PS O-18:1_22:5

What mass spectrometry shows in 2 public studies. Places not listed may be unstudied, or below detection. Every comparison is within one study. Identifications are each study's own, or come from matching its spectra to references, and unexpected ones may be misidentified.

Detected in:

blood (Homo sapiens) [1 study]
bone marrow-derived macrophages (Mus musculus) [1 study]

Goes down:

bone marrow-derived macrophages from mice | LPS plus IFNγ vs untreated | 12× (n=4)